## Bos taurus THBS1, Thrombospondin-1 [Q28178]

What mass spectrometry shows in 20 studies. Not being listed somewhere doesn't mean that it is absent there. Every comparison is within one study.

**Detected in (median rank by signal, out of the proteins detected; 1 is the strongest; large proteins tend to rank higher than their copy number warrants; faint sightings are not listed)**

- long bone: no. 16 of 90 (1 study)
- blood serum: no. 66 of 400 (1 study)
- oocytes: no. 180 of 560 (1 study)
- milk: no. 200 of 410 (2 studies)
- peripheral blood lymphocytes: no. 460 of 1900 (1 study)
- MDBK cells: no. 630 of 3100 (1 study)
- MDBK cells (Bos taurus with Caprine alphaherpesvirus 1): no. 740 of 3100 (1 study)
- milk (Bos mutus with Bos taurus): no. 270 of 410 (1 study)
- cottage cheese (microbial community with Bos taurus): no. 350 of 700 (1 study)
- cumulus cells: no. 820 of 2100 (1 study)
- granulosa cells: no. 1300 of 4100 (1 study)
- myoblasts: no. 1500 of 4800 (1 study)
- kidney: no. 1600 of 5200 (1 study)
- submandibular gland: no. 1400 of 3100 (1 study)
- Brie cheese (microbial community with Bos taurus): no. 950 of 1400 (1 study)
- arcuate nucleus: no. 2000 of 4300 (1 study)
- anterior pituitary: no. 2000 of 3800 (1 study)

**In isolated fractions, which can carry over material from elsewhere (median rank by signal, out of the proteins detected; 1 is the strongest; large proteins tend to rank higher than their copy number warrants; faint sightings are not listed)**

- BL20 cells, extracellular vesicles (Bos taurus with Theileria annulata): no. 58 of 810 (1 study)
- articular cartilage, culture medium: no. 57 of 470 (1 study)
- bone, hydroxylamine extract: no. 77 of 410 (1 study)
- bone, hydroxylamine extract of residue: no. 70 of 290 (1 study)
- fetal bovine serum, small extracellular vesicles: no. 130 of 800 (1 study)
- bone, guanidine HCl extract: no. 120 of 620 (1 study)
- blood serum, filter-retained particles: no. 220 of 1100 (1 study)
- ovarian cortex, decellularized extracellular matrix: no. 340 of 1900 (1 study)
- ovarian medulla, decellularized extracellular matrix: no. 390 of 2200 (1 study)
- oviduct, decellularized extracellular matrix: no. 690 of 2500 (1 study)

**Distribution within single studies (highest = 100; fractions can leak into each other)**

- ovarian cortex decellularized extracellular matrix 100, ovarian medulla decellularized extracellular matrix 78, oviduct decellularized extracellular matrix 44, endometrium decellularized extracellular matrix 29

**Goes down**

- TNFα/IL-6/sIL-6R cytokines vs untreated — culture medium of knee articular cartilage explants from 1-2-week-old calves — 2.3-fold (n=3)
- dexamethasone vs untreated — culture medium of knee articular cartilage explants from 1-2-week-old calves — 2-fold (n=3)
- heat inactivation after EV depletion vs no heat inactivation — small extracellular vesicles isolated by ultracentrifugation from foetal bovine serum — 1.7-fold (n=3)
- pokeweed mitogen (48 h) vs unstimulated, in BNP immune deviant cows — peripheral blood lymphocytes of cows whose calves had bovine neonatal pancytopenia (immune deviant phenotype) — 3.4-fold (n=2)